**gltX Glutamate--tRNA ligase, Bordetella pertussis**

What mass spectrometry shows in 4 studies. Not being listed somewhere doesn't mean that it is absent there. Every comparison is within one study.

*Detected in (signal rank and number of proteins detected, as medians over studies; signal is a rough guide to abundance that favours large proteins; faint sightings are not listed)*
- cultured cells  no. 330 of 1500 (4 studies, 180 to 390)

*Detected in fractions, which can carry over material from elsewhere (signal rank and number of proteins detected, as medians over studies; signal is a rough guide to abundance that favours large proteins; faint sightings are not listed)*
- cultured cells, culture medium  no. 180 of 710 (1 study)

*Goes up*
- iron-depleted vs iron-replete medium, hfq mutant — Bordetella pertussis Tohama I cultured in Steiner-Scholte medium — 1.7× (n=4)